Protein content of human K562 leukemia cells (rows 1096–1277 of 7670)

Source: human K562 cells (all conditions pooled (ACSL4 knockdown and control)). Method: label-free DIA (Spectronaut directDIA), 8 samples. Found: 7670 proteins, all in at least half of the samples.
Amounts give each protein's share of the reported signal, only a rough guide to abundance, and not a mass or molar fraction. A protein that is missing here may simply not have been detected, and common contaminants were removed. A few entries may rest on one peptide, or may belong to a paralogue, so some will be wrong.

| rank | gene | name | share (%) |
| --- | --- | --- | --- |
| 1096 | NUP43 | Nucleoporin Nup43 | 0.013 |
| 1097 | IARS2 | Isoleucine--tRNA ligase, mitochondrial | 0.013 |
| 1098 | SRP54 | Signal recognition particle subunit SRP54 | 0.013 |
| 1099 | VRK1 | Serine/threonine-protein kinase VRK1 | 0.013 |
| 1100 | UBA6 | Ubiquitin-like modifier-activating enzyme 6 | 0.013 |
| 1101 | RSU1 | Ras suppressor protein 1 | 0.013 |
| 1102 | AASDHPPT | L-aminoadipate-semialdehyde dehydrogenase-phosphopantetheinyl transferase | 0.013 |
| 1103 | RANBP2 | E3 SUMO-protein ligase RanBP2 | 0.013 |
| 1104 | POLR2E | DNA-directed RNA polymerases I, II, and III subunit RPABC1 | 0.013 |
| 1105 | DNPEP | Aspartyl aminopeptidase | 0.013 |
| 1106 | CIRBP | Cold-inducible RNA-binding protein | 0.013 |
| 1107 | PBK | Lymphokine-activated killer T-cell-originated protein kinase | 0.013 |
| 1108 | CCDC124 | Coiled-coil domain-containing protein 124 | 0.013 |
| 1109 | NAA50 | N-alpha-acetyltransferase 50 | 0.013 |
| 1110 | SLC43A3 | Equilibrative nucleobase transporter 1 | 0.013 |
| 1111 | KIF15 | Kinesin-like protein KIF15 | 0.013 |
| 1112 | PPOX | Protoporphyrinogen oxidase | 0.013 |
| 1113 | DNAJA3 | DnaJ homolog subfamily A member 3, mitochondrial | 0.013 |
| 1114 | ADAR | Double-stranded RNA-specific adenosine deaminase | 0.013 |
| 1115 | ZC3H11A | Zinc finger CCCH domain-containing protein 11A | 0.013 |
| 1116 | HEMGN | Hemogen | 0.013 |
| 1117 | PSMD14 | 26S proteasome non-ATPase regulatory subunit 14 | 0.013 |
| 1118 | G3BP2 | Ras GTPase-activating protein-binding protein 2 | 0.013 |
| 1119 | CYRIB | CYFIP-related Rac1 interactor B | 0.013 |
| 1120 | USP39 | Ubiquitin carboxyl-terminal hydrolase 39 | 0.013 |
| 1121 | TYMS | Thymidylate synthase | 0.013 |
| 1122 | CLUH | Clustered mitochondria protein homolog | 0.013 |
| 1123 | PCNP | PEST proteolytic signal-containing nuclear protein | 0.013 |
| 1124 | RPA2 | Replication protein A 32 kDa subunit | 0.013 |
| 1125 | RAD23B | UV excision repair protein RAD23 homolog B | 0.013 |
| 1126 | SRSF10 | Serine/arginine-rich splicing factor 10 | 0.013 |
| 1127 | LSM2 | U6 snRNA-associated Sm-like protein LSm2 | 0.012 |
| 1128 | PSMB5 | Proteasome subunit beta type-5 | 0.012 |
| 1129 | PAK1 | Serine/threonine-protein kinase PAK 1 | 0.012 |
| 1130 | CNN2 | Calponin-2 | 0.012 |
| 1131 | ANP32E | Acidic leucine-rich nuclear phosphoprotein 32 family member E | 0.012 |
| 1132 | PTPRC | Receptor-type tyrosine-protein phosphatase C | 0.012 |
| 1133 | TMEM43 | Transmembrane protein 43 | 0.012 |
| 1134 | GLOD4 | Glyoxalase domain-containing protein 4 | 0.012 |
| 1135 | SMS | Spermine synthase | 0.012 |
| 1136 | CSK | Tyrosine-protein kinase CSK | 0.012 |
| 1137 | TPTE2 | Phosphatidylinositol 3,4,5-trisphosphate 3-phosphatase TPTE2 | 0.012 |
| 1138 | MEPCE | 7SK snRNA methylphosphate capping enzyme | 0.012 |
| 1139 | AGK | Acylglycerol kinase, mitochondrial | 0.012 |
| 1140 | SARS2 | Serine--tRNA ligase, mitochondrial | 0.012 |
| 1141 | VPS29 | Vacuolar protein sorting-associated protein 29 | 0.012 |
| 1142 | PELP1 | Proline-, glutamic acid- and leucine-rich protein 1 | 0.012 |
| 1143 | EIF2B1 | Translation initiation factor eIF2B subunit alpha | 0.012 |
| 1144 | EXOSC3 | Exosome complex component RRP40 | 0.012 |
| 1145 | BCLAF1 | Bcl-2-associated transcription factor 1 | 0.012 |
| 1146 | ECPAS | Proteasome adapter and scaffold protein ECM29 | 0.012 |
| 1147 | COX6C | Cytochrome c oxidase subunit 6C | 0.012 |
| 1148 | PPP1R7 | Protein phosphatase 1 regulatory subunit 7 | 0.012 |
| 1149 | RPA1 | Replication protein A 70 kDa DNA-binding subunit | 0.012 |
| 1150 | ACACA | Acetyl-CoA carboxylase 1 | 0.012 |
| 1151 | DNPH1 | 5-hydroxymethyl-dUMP N-hydrolase | 0.012 |
| 1152 | MRPS23 | Small ribosomal subunit protein mS23 | 0.012 |
| 1153 | ADH6 | Alcohol dehydrogenase 6 | 0.012 |
| 1154 | BCAT1 | Branched-chain-amino-acid aminotransferase, cytosolic | 0.012 |
| 1155 | COPS6 | COP9 signalosome complex subunit 6 | 0.012 |
| 1156 | GRHPR | Glyoxylate reductase/hydroxypyruvate reductase | 0.012 |
| 1157 | CDK9 | Cyclin-dependent kinase 9 | 0.012 |
| 1158 | GAPVD1 | GTPase-activating protein and VPS9 domain-containing protein 1 | 0.012 |
| 1159 | DHCR24 | Delta(24)-sterol reductase | 0.012 |
| 1160 | NSF | Vesicle-fusing ATPase | 0.012 |
| 1161 | CPSF1 | Cleavage and polyadenylation specificity factor subunit 1 | 0.012 |
| 1162 | CDV3 | Protein CDV3 homolog | 0.012 |
| 1163 | CBR1 | Carbonyl reductase [NADPH] 1 | 0.012 |
| 1164 | CSNK2A1 | Casein kinase II subunit alpha | 0.012 |
| 1165 | MRPS2 | Small ribosomal subunit protein uS2m | 0.012 |
| 1166 | RPS29 | Small ribosomal subunit protein uS14 | 0.012 |
| 1167 | HNRNPH2 | Heterogeneous nuclear ribonucleoprotein H2 | 0.012 |
| 1168 | ANKHD1 | Ankyrin repeat and KH domain-containing protein 1 | 0.012 |
| 1169 | COPE | Coatomer subunit epsilon | 0.012 |
| 1170 | CALU | Calumenin | 0.012 |
| 1171 | ZW10 | Centromere/kinetochore protein zw10 homolog | 0.012 |
| 1172 | VAMP7 | Vesicle-associated membrane protein 7 | 0.012 |
| 1173 | STK26 | Serine/threonine-protein kinase 26 | 0.012 |
| 1174 | SUCLG1 | Succinate--CoA ligase [ADP/GDP-forming] subunit alpha, mitochondrial | 0.012 |
| 1175 | RFC4 | Replication factor C subunit 4 | 0.012 |
| 1176 | KIF5B | Kinesin-1 heavy chain | 0.012 |
| 1177 | C1QBP | Complement component 1 Q subcomponent-binding protein, mitochondrial | 0.012 |
| 1178 | BPNT1 | 3'(2'),5'-bisphosphate nucleotidase 1 | 0.012 |
| 1179 | RHOG | Rho-related GTP-binding protein RhoG | 0.012 |
| 1180 | CHUK | Inhibitor of nuclear factor kappa-B kinase subunit alpha | 0.012 |
| 1181 | TP53RK | EKC/KEOPS complex subunit TP53RK | 0.012 |
| 1182 | TPX2 | Targeting protein for Xklp2 | 0.012 |
| 1183 | ATXN2 | Ataxin-2 | 0.012 |
| 1184 | PSMG2 | Proteasome assembly chaperone 2 | 0.012 |
| 1185 | DNAJC7 | DnaJ homolog subfamily C member 7 | 0.012 |
| 1186 | MYDGF | Myeloid-derived growth factor | 0.012 |
| 1187 | DNMT1 | DNA (cytosine-5)-methyltransferase 1 | 0.012 |
| 1188 | HDAC2 | Histone deacetylase 2 | 0.012 |
| 1189 | THUMPD1 | THUMP domain-containing protein 1 | 0.012 |
| 1190 | AP1G1 | AP-1 complex subunit gamma-1 | 0.012 |
| 1191 | SCCPDH | Saccharopine dehydrogenase-like oxidoreductase | 0.012 |
| 1192 | SEC61B | Protein transport protein Sec61 subunit beta | 0.012 |
| 1193 | PSAT1 | Phosphoserine aminotransferase | 0.012 |
| 1194 | ANKS1B | Ankyrin repeat and sterile alpha motif domain-containing protein 1B | 0.012 |
| 1195 | NUMA1 | Nuclear mitotic apparatus protein 1 | 0.012 |
| 1196 | PGP | Glycerol-3-phosphate phosphatase | 0.012 |
| 1197 | SAMM50 | Sorting and assembly machinery component 50 homolog | 0.012 |
| 1198 | PLK1 | Serine/threonine-protein kinase PLK1 | 0.012 |
| 1199 | NDUFA8 | NADH dehydrogenase [ubiquinone] 1 alpha subcomplex subunit 8 | 0.012 |
| 1200 | PNO1 | RNA-binding protein PNO1 | 0.012 |
| 1201 | UAP1 | UDP-N-acetylhexosamine pyrophosphorylase | 0.012 |
| 1202 | SRP72 | Signal recognition particle subunit SRP72 | 0.012 |
| 1203 | SART1 | U4/U6.U5 tri-snRNP-associated protein 1 | 0.012 |
| 1204 | SNRPB2 | U2 small nuclear ribonucleoprotein B'' | 0.012 |
| 1205 | ACSM3 | Acyl-coenzyme A synthetase ACSM3, mitochondrial | 0.012 |
| 1206 | AIMP1 | Aminoacyl tRNA synthase complex-interacting multifunctional protein 1 | 0.012 |
| 1207 | BLMH | Bleomycin hydrolase | 0.011 |
| 1208 | UBR4 | E3 ubiquitin-protein ligase UBR4 | 0.011 |
| 1209 | DAZAP1 | DAZ-associated protein 1 | 0.011 |
| 1210 | PPP1R10 | Serine/threonine-protein phosphatase 1 regulatory subunit 10 | 0.011 |
| 1211 | ARHGEF1 | Rho guanine nucleotide exchange factor 1 | 0.011 |
| 1212 | RGPD8 | RANBP2-like and GRIP domain-containing protein 8 | 0.011 |
| 1213 | PIN4 | Peptidyl-prolyl cis-trans isomerase NIMA-interacting 4 | 0.011 |
| 1214 | PAFAH1B1 | Platelet-activating factor acetylhydrolase IB subunit beta | 0.011 |
| 1215 | APMAP | Adipocyte plasma membrane-associated protein | 0.011 |
| 1216 | PRKAA1 | 5'-AMP-activated protein kinase catalytic subunit alpha-1 | 0.011 |
| 1217 | RDH13 | Retinol dehydrogenase 13 | 0.011 |
| 1218 | SON | Protein SON | 0.011 |
| 1219 | TECR | Very-long-chain enoyl-CoA reductase | 0.011 |
| 1220 | EFHD2 | EF-hand domain-containing protein D2 | 0.011 |
| 1221 | SPTLC1 | Serine palmitoyltransferase 1 | 0.011 |
| 1222 | LASP1 | LIM and SH3 domain protein 1 | 0.011 |
| 1223 | RTCA | RNA 3'-terminal phosphate cyclase | 0.011 |
| 1224 | RHEB | GTP-binding protein Rheb | 0.011 |
| 1225 | MAGOH | Protein mago nashi homolog | 0.011 |
| 1226 | PTPN11 | Tyrosine-protein phosphatase non-receptor type 11 | 0.011 |
| 1227 | VPS4B | Vacuolar protein sorting-associated protein 4B | 0.011 |
| 1228 | CISD2 | CDGSH iron-sulfur domain-containing protein 2 | 0.011 |
| 1229 | GP1BB | Platelet glycoprotein Ib beta chain | 0.011 |
| 1230 | NDUFA9 | NADH dehydrogenase [ubiquinone] 1 alpha subcomplex subunit 9, mitochondrial | 0.011 |
| 1231 | COTL1 | Coactosin-like protein | 0.011 |
| 1232 | KPNA4 | Importin subunit alpha-3 | 0.011 |
| 1233 | ALDH1B1 | Aldehyde dehydrogenase X, mitochondrial | 0.011 |
| 1234 | CBS | Cystathionine beta-synthase | 0.011 |
| 1235 | NDUFV1 | NADH dehydrogenase [ubiquinone] flavoprotein 1, mitochondrial | 0.011 |
| 1236 | YTHDF3 | YTH domain-containing family protein 3 | 0.011 |
| 1237 | HDLBP | Vigilin | 0.011 |
| 1238 | MAGEC1 | Melanoma-associated antigen C1 | 0.011 |
| 1239 | NOP2 | 28S rRNA (cytosine(4447)-C(5))-methyltransferase | 0.011 |
| 1240 | SPAG5 | Sperm-associated antigen 5 | 0.011 |
| 1241 | LIG3 | DNA ligase 3 | 0.011 |
| 1242 | SPCS2 | Signal peptidase complex subunit 2 | 0.011 |
| 1243 | HIBCH | 3-hydroxyisobutyryl-CoA hydrolase, mitochondrial | 0.011 |
| 1244 | GNB1L | Guanine nucleotide-binding protein subunit beta-like protein 1 | 0.011 |
| 1245 | ATP5MJ | ATP synthase F(0) complex subunit j, mitochondrial | 0.011 |
| 1246 | MRPS28 | Small ribosomal subunit protein bS1m | 0.011 |
| 1247 | COPS4 | COP9 signalosome complex subunit 4 | 0.011 |
| 1248 | SEC13 | Protein SEC13 homolog | 0.011 |
| 1249 | PPA2 | Inorganic pyrophosphatase 2, mitochondrial | 0.011 |
| 1250 | RBM22 | Pre-mRNA-splicing factor RBM22 | 0.011 |
| 1251 | NTMT1 | N-terminal Xaa-Pro-Lys N-methyltransferase 1 | 0.011 |
| 1252 | C11orf98 | Uncharacterized protein C11orf98 | 0.011 |
| 1253 | SMNDC1 | Survival of motor neuron-related-splicing factor 30 | 0.011 |
| 1254 | APOOL | MICOS complex subunit MIC27 | 0.011 |
| 1255 | LYAR | Cell growth-regulating nucleolar protein | 0.011 |
| 1256 | RBM12 | RNA-binding protein 12 | 0.011 |
| 1257 | GNL3 | Guanine nucleotide-binding protein-like 3 | 0.011 |
| 1258 | PNN | Pinin | 0.011 |
| 1259 | CERS2 | Ceramide synthase 2 | 0.011 |
| 1260 | EIF2B5 | Translation initiation factor eIF2B subunit epsilon | 0.011 |
| 1261 | RSBN1L | Lysine-specific demethylase RSBN1L | 0.011 |
| 1262 | RNMT | mRNA cap guanine-N(7) methyltransferase | 0.011 |
| 1263 | HK2 | Hexokinase-2 | 0.011 |
| 1264 | DIMT1 | Dimethyladenosine transferase | 0.011 |
| 1265 | LAS1L | Ribosomal biogenesis protein LAS1L | 0.011 |
| 1266 | POLR2B | DNA-directed RNA polymerase II subunit RPB2 | 0.011 |
| 1267 | DNAH8 | Dynein axonemal heavy chain 8 | 0.011 |
| 1268 | CTSC | Dipeptidyl peptidase 1 | 0.011 |
| 1269 | MTCH2 | Mitochondrial carrier homolog 2 | 0.011 |
| 1270 | IK | Protein Red | 0.011 |
| 1271 | CSNK2A2 | Casein kinase II subunit alpha' | 0.011 |
| 1272 | GFM1 | Elongation factor G, mitochondrial | 0.011 |
| 1273 | PSPC1 | Paraspeckle component 1 | 0.011 |
| 1274 | BROX | BRO1 domain-containing protein BROX | 0.011 |
| 1275 | IDH3G | Isocitrate dehydrogenase [NAD] subunit gamma, mitochondrial | 0.011 |
| 1276 | GATAD2A | Transcriptional repressor p66-alpha | 0.011 |
| 1277 | SAR1A | Small COPII coat GTPase SAR1A | 0.01 |